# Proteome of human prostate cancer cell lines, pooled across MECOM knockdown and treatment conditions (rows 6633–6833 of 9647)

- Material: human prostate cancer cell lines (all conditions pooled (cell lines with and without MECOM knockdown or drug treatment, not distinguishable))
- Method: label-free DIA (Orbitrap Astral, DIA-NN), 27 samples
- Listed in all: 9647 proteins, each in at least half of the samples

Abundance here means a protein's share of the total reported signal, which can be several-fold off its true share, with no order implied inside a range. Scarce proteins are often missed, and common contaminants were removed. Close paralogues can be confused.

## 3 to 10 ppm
{"gene": "ABCG2", "protein name": "Broad substrate specificity ATP-binding cassette transporter ABCG2"}
{"gene": "ABHD4", "protein name": "(Lyso)-N-acylphosphatidylethanolamine lipase"}
{"gene": "ABHD6", "protein name": "Monoacylglycerol lipase ABHD6"}
{"gene": "AGFG2", "protein name": "Arf-GAP domain and FG repeat-containing protein 2"}
{"gene": "AMBRA1", "protein name": "Activating molecule in BECN1-regulated autophagy protein 1"}
{"gene": "AMPH", "protein name": "Amphiphysin"}
{"gene": "ANKIB1", "protein name": "Ankyrin repeat and IBR domain-containing protein 1"}
{"gene": "ANKRD39", "protein name": "Ankyrin repeat domain-containing protein 39"}
{"gene": "AP1S2", "protein name": "AP-1 complex subunit sigma-2"}
{"gene": "ARHGEF37", "protein name": "Rho guanine nucleotide exchange factor 37"}
{"gene": "ASB3", "protein name": "Ankyrin repeat and SOCS box protein 3"}
{"gene": "ATF6", "protein name": "Cyclic AMP-dependent transcription factor ATF-6 alpha"}
{"gene": "ATP6V0D2", "protein name": "V-type proton ATPase subunit d 2"}
{"gene": "BCAS3", "protein name": "BCAS3 microtubule associated cell migration factor"}
{"gene": "BCKDHB", "protein name": "2-oxoisovalerate dehydrogenase subunit beta, mitochondrial"}
{"gene": "BCL7B", "protein name": "B-cell CLL/lymphoma 7 protein family member B"}
{"gene": "BHLHA15", "protein name": "Class A basic helix-loop-helix protein 15"}
{"gene": "BRI3", "protein name": "Membrane protein BRI3"}
{"gene": "C3orf33", "protein name": "Protein C3orf33"}
{"gene": "CADM1", "protein name": "Cell adhesion molecule 1"}
{"gene": "CCDC85B", "protein name": "Coiled-coil domain-containing protein 85B"}
{"gene": "CCHCR1", "protein name": "Coiled-coil alpha-helical rod protein 1"}
{"gene": "CD55", "protein name": "Complement decay-accelerating factor"}
{"gene": "CDK14", "protein name": "Cyclin-dependent kinase 14"}
{"gene": "CEP250", "protein name": "Centrosome-associated protein CEP250"}
{"gene": "CERS5", "protein name": "Ceramide synthase 5"}
{"gene": "CINP", "protein name": "Cyclin-dependent kinase 2-interacting protein"}
{"gene": "CITED2", "protein name": "Cbp/p300-interacting transactivator 2"}
{"gene": "CLDND1", "protein name": "Claudin domain-containing protein 1"}
{"gene": "COMMD7", "protein name": "COMM domain-containing protein 7"}
{"gene": "COQ10B", "protein name": "Coenzyme Q-binding protein COQ10 homolog B, mitochondrial"}
{"gene": "COQ4", "protein name": "Ubiquinone biosynthesis protein COQ4 homolog, mitochondrial"}
{"gene": "CRACD", "protein name": "Capping protein-inhibiting regulator of actin dynamics"}
{"gene": "CRYBG3", "protein name": "Very large A-kinase anchor protein"}
{"gene": "CYREN", "protein name": "Cell cycle regulator of non-homologous end joining"}
{"gene": "CYSTM1", "protein name": "Cysteine-rich and transmembrane domain-containing protein 1"}
{"gene": "DCAF10", "protein name": "DDB1- and CUL4-associated factor 10"}
{"gene": "DCP1B", "protein name": "mRNA-decapping enzyme 1B"}
{"gene": "DDHD1", "protein name": "Phospholipase DDHD1"}
{"gene": "DENND1B", "protein name": "DENN domain-containing protein 1B"}
{"gene": "DGKE", "protein name": "Diacylglycerol kinase epsilon"}
{"gene": "DIPK1B", "protein name": "Divergent protein kinase domain 1B"}
{"gene": "DNAH5", "protein name": "Dynein axonemal heavy chain 5"}
{"gene": "DPY19L3", "protein name": "Protein C-mannosyl-transferase DPY19L3"}
{"gene": "E2F3", "protein name": "Transcription factor E2F3"}
{"gene": "EAPP", "protein name": "E2F-associated phosphoprotein"}
{"gene": "EEF2KMT", "protein name": "Protein-lysine N-methyltransferase EEF2KMT"}
{"gene": "ELOVL4", "protein name": "Very long chain fatty acid elongase 4"}
{"gene": "ENPP1", "protein name": "Ectonucleotide pyrophosphatase/phosphodiesterase family member 1"}
{"gene": "ENTPD2", "protein name": "Ectonucleoside triphosphate diphosphohydrolase 2"}
{"gene": "EPC2", "protein name": "Enhancer of polycomb homolog 2"}
{"gene": "ESCO2", "protein name": "N-acetyltransferase ESCO2"}
{"gene": "ESPL1", "protein name": "Separin"}
{"gene": "ETFRF1", "protein name": "Electron transfer flavoprotein regulatory factor 1"}
{"gene": "ETV3", "protein name": "ETS translocation variant 3"}
{"gene": "FAM111A", "protein name": "Serine protease FAM111A"}
{"gene": "FAM3A", "protein name": "Protein FAM3A"}
{"gene": "FKBPL", "protein name": "FK506-binding protein-like"}
{"gene": "FSD1", "protein name": "Fibronectin type III and SPRY domain-containing protein 1"}
{"gene": "GGT1", "protein name": "Glutathione hydrolase 1 proenzyme"}
{"gene": "GLMP", "protein name": "Glycosylated lysosomal membrane protein"}
{"gene": "GLRX2", "protein name": "Glutaredoxin-2, mitochondrial"}
{"gene": "GNPTAB", "protein name": "N-acetylglucosamine-1-phosphotransferase subunits alpha/beta"}
{"gene": "GPAM", "protein name": "Glycerol-3-phosphate acyltransferase 1, mitochondrial"}
{"gene": "GPR180", "protein name": "Integral membrane protein GPR180"}
{"gene": "GPSM2", "protein name": "G-protein-signaling modulator 2"}
{"gene": "GRAMD2B", "protein name": "GRAM domain-containing protein 2B"}
{"gene": "HMGXB4", "protein name": "HMG domain-containing protein 4"}
{"gene": "ICOSLG", "protein name": "ICOS ligand"}
{"gene": "IFT70A", "protein name": "Intraflagellar transport protein 70A"}
{"gene": "IGF1R", "protein name": "Insulin-like growth factor 1 receptor"}
{"gene": "IL17RA", "protein name": "Interleukin-17 receptor A"}
{"gene": "INPP4A", "protein name": "Inositol polyphosphate-4-phosphatase type I A"}
{"gene": "INPP5F", "protein name": "Phosphatidylinositide phosphatase SAC2"}
{"gene": "IQCB1", "protein name": "IQ calmodulin-binding motif-containing protein 1"}
{"gene": "JADE1", "protein name": "Protein Jade-1"}
{"gene": "KAT14", "protein name": "Cysteine-rich protein 2-binding protein"}
{"gene": "KDM5C", "protein name": "Lysine-specific demethylase 5C"}
{"gene": "KLHL22", "protein name": "Kelch-like protein 22"}
{"gene": "KLHL9", "protein name": "Kelch-like protein 9"}
{"gene": "KMT2D", "protein name": "Histone-lysine N-methyltransferase 2D"}
{"gene": "KRIT1", "protein name": "Krev interaction trapped protein 1"}
{"gene": "KRTCAP3", "protein name": "Keratinocyte-associated protein 3"}
{"gene": "LARP1B", "protein name": "La-related protein 1B"}
{"gene": "LEF1", "protein name": "Lymphoid enhancer-binding factor 1"}
{"gene": "LONRF2", "protein name": "LON peptidase N-terminal domain and RING finger protein 2"}
{"gene": "LUM", "protein name": "Lumican"}
{"gene": "MACIR", "protein name": "Macrophage immunometabolism regulator"}
{"gene": "MAN2B2", "protein name": "Epididymis-specific alpha-mannosidase"}
{"gene": "MANBAL", "protein name": "Protein MANBAL"}
{"gene": "MAST4", "protein name": "Microtubule-associated serine/threonine-protein kinase 4"}
{"gene": "MBNL2", "protein name": "Muscleblind-like protein 2"}
{"gene": "MEF2C", "protein name": "Myocyte-specific enhancer factor 2C"}
{"gene": "MFSD5", "protein name": "Molybdate-anion transporter"}
{"gene": "MIB2", "protein name": "E3 ubiquitin-protein ligase MIB2"}
{"gene": "MINK1", "protein name": "Misshapen-like kinase 1"}
{"gene": "MMACHC", "protein name": "Cyanocobalamin reductase / alkylcobalamin dealkylase"}
{"gene": "MOB3A", "protein name": "MOB kinase activator 3A"}
{"gene": "MOSPD2", "protein name": "Motile sperm domain-containing protein 2"}
{"gene": "MRFAP1L2", "protein name": "MORF4 family associated protein 1 like 2"}
{"gene": "MTM1", "protein name": "Myotubularin"}
{"gene": "MTMR10", "protein name": "Myotubularin-related protein 10"}
{"gene": "MYH11", "protein name": "Myosin-11"}
{"gene": "MYO18B", "protein name": "Unconventional myosin-XVIIIb"}
{"gene": "N4BP2L2", "protein name": "NEDD4-binding protein 2-like 2"}
{"gene": "NCOA3", "protein name": "Nuclear receptor coactivator 3"}
{"gene": "NDOR1", "protein name": "NADPH-dependent diflavin oxidoreductase 1"}
{"gene": "NFKBIE", "protein name": "NF-kappa-B inhibitor epsilon"}
{"gene": "NMT2", "protein name": "Glycylpeptide N-tetradecanoyltransferase 2"}
{"gene": "NR2C1", "protein name": "Nuclear receptor subfamily 2 group C member 1"}
{"gene": "NSD1", "protein name": "Histone-lysine N-methyltransferase, H3 lysine-36 specific"}
{"gene": "NSMAF", "protein name": "Protein FAN"}
{"gene": "OTUD5", "protein name": "OTU domain-containing protein 5"}
{"gene": "PALMD", "protein name": "Palmdelphin"}
{"gene": "PAPOLG", "protein name": "Poly(A) polymerase gamma"}
{"gene": "PCDHB5", "protein name": "Protocadherin beta-5"}
{"gene": "PDCD7", "protein name": "Programmed cell death protein 7"}
{"gene": "PDSS1", "protein name": "All trans-polyprenyl-diphosphate synthase PDSS1"}
{"gene": "PEX13", "protein name": "Peroxisomal membrane protein PEX13"}
{"gene": "PGS1", "protein name": "CDP-diacylglycerol--glycerol-3-phosphate 3-phosphatidyltransferase, mitochondrial"}
{"gene": "PIK3CA", "protein name": "Phosphatidylinositol 4,5-bisphosphate 3-kinase catalytic subunit alpha isoform"}
{"gene": "PIP4P2", "protein name": "Type 2 phosphatidylinositol 4,5-bisphosphate 4-phosphatase"}
{"gene": "PKIG", "protein name": "cAMP-dependent protein kinase inhibitor gamma"}
{"gene": "PLCB1", "protein name": "1-phosphatidylinositol 4,5-bisphosphate phosphodiesterase beta-1"}
{"gene": "PLEKHA1", "protein name": "Pleckstrin homology domain-containing family A member 1"}
{"gene": "PLEKHA6", "protein name": "Pleckstrin homology domain-containing family A member 6"}
{"gene": "PLOD2", "protein name": "Procollagen-lysine,2-oxoglutarate 5-dioxygenase 2"}
{"gene": "PLSCR1", "protein name": "Phospholipid scramblase 1"}
{"gene": "PNKD", "protein name": "Probable thioesterase PNKD"}
{"gene": "PPP1R16A", "protein name": "Protein phosphatase 1 regulatory subunit 16A"}
{"gene": "PRELID1", "protein name": "PRELI domain-containing protein 1, mitochondrial"}
{"gene": "PRKAA2", "protein name": "5'-AMP-activated protein kinase catalytic subunit alpha-2"}
{"gene": "PRMT9", "protein name": "Protein arginine N-methyltransferase 9"}
{"gene": "PRR14", "protein name": "Proline-rich protein 14"}
{"gene": "PRR15L", "protein name": "Proline-rich protein 15-like protein"}
{"gene": "RAB28", "protein name": "Ras-related protein Rab-28"}
{"gene": "RAB3IL1", "protein name": "Guanine nucleotide exchange factor for Rab-3A"}
{"gene": "RAD54B", "protein name": "DNA repair and recombination protein RAD54B"}
{"gene": "RAP2A", "protein name": "Ras-related protein Rap-2a"}
{"gene": "RBM38", "protein name": "RNA-binding protein 38"}
{"gene": "RFXAP", "protein name": "Regulatory factor X-associated protein"}
{"gene": "RGL2", "protein name": "Ral guanine nucleotide dissociation stimulator-like 2"}
{"gene": "RGPD8", "protein name": "RANBP2-like and GRIP domain-containing protein 8"}
{"gene": "RHBDF1", "protein name": "Inactive rhomboid protein 1"}
{"gene": "RHPN2", "protein name": "Rhophilin-2"}
{"gene": "RLIM", "protein name": "E3 ubiquitin-protein ligase RLIM"}
{"gene": "RNF10", "protein name": "E3 ubiquitin-protein ligase RNF10"}
{"gene": "RNF7", "protein name": "RING-box protein 2"}
{"gene": "RNPC3", "protein name": "RNA-binding region-containing protein 3"}
{"gene": "RUFY2", "protein name": "RUN and FYVE domain-containing protein 2"}
{"gene": "RXYLT1", "protein name": "Ribitol-5-phosphate xylosyltransferase 1"}
{"gene": "SAGE1", "protein name": "Sarcoma antigen 1"}
{"gene": "SARM1", "protein name": "NAD(+) hydrolase SARM1"}
{"gene": "SCAPER", "protein name": "S phase cyclin A-associated protein in the endoplasmic reticulum"}
{"gene": "SDHAF1", "protein name": "Succinate dehydrogenase assembly factor 1, mitochondrial"}
{"gene": "SELENON", "protein name": "Selenoprotein N"}
{"gene": "SENP6", "protein name": "Sentrin-specific protease 6"}
{"gene": "SH3BP2", "protein name": "SH3 domain-binding protein 2"}
{"gene": "SLC18B1", "protein name": "MFS-type transporter SLC18B1"}
{"gene": "SLC19A2", "protein name": "Thiamine transporter 1"}
{"gene": "SLC25A35", "protein name": "Solute carrier family 25 member 35"}
{"gene": "SLC25A51", "protein name": "Mitochondrial nicotinamide adenine dinucleotide transporter SLC25A51"}
{"gene": "SLC6A6", "protein name": "Sodium- and chloride-dependent taurine transporter"}
{"gene": "SMAD3", "protein name": "Mothers against decapentaplegic homolog 3"}
{"gene": "SMURF2", "protein name": "E3 ubiquitin-protein ligase SMURF2"}
{"gene": "SNX24", "protein name": "Sorting nexin-24"}
{"gene": "SNX30", "protein name": "Sorting nexin-30"}
{"gene": "SPRED2", "protein name": "Sprouty-related, EVH1 domain-containing protein 2"}
{"gene": "ST8SIA4", "protein name": "CMP-N-acetylneuraminate-poly-alpha-2,8-sialyltransferase"}
{"gene": "STRIP2", "protein name": "Striatin-interacting protein 2"}
{"gene": "SYBU", "protein name": "Syntabulin"}
{"gene": "TAF13", "protein name": "Transcription initiation factor TFIID subunit 13"}
{"gene": "TCEA2", "protein name": "Transcription elongation factor A protein 2"}
{"gene": "TENT2", "protein name": "Poly(A) RNA polymerase GLD2"}
{"gene": "TFEB", "protein name": "Transcription factor EB"}
{"gene": "TGIF2", "protein name": "Homeobox protein TGIF2"}
{"gene": "TIFA", "protein name": "TRAF-interacting protein with FHA domain-containing protein A"}
{"gene": "TMCO4", "protein name": "Transmembrane and coiled-coil domain-containing protein 4"}
{"gene": "TMEM120A", "protein name": "Transmembrane protein 120A"}
{"gene": "TMEM184A", "protein name": "Transmembrane protein 184A"}
{"gene": "TMSB4X", "protein name": "Thymosin beta-4"}
{"gene": "TMUB2", "protein name": "Transmembrane and ubiquitin-like domain-containing protein 2"}
{"gene": "TROAP", "protein name": "Tastin"}
{"gene": "TSPAN14", "protein name": "Tetraspanin-14"}
{"gene": "USP40", "protein name": "Ubiquitin carboxyl-terminal hydrolase 40"}
{"gene": "VGF", "protein name": "Neurosecretory protein VGF"}
{"gene": "WDR20", "protein name": "WD repeat-containing protein 20"}
{"gene": "WDR83", "protein name": "WD repeat domain-containing protein 83"}
{"gene": "WDR90", "protein name": "WD repeat-containing protein 90"}
{"gene": "WEE1", "protein name": "Wee1-like protein kinase"}
{"gene": "WHR1", "protein name": "Winged helix repair factor 1"}
{"gene": "ZBED1", "protein name": "E3 SUMO-protein ligase ZBED1"}
{"gene": "ZBTB7A", "protein name": "Zinc finger and BTB domain-containing protein 7A"}
{"gene": "ZER1", "protein name": "Protein zer-1 homolog"}
{"gene": "ZNF268", "protein name": "Zinc finger protein 268"}
{"gene": "ZNF274", "protein name": "Neurotrophin receptor-interacting factor homolog"}
{"gene": "ZNF277", "protein name": "Zinc finger protein 277"}
{"gene": "ZNF460", "protein name": "Zinc finger protein 460"}
{"gene": "ZNF708", "protein name": "Zinc finger protein 708"}
{"gene": "ZSCAN18", "protein name": "Zinc finger and SCAN domain-containing protein 18"}
{"gene": "ZYG11B", "protein name": "Protein zyg-11 homolog B"}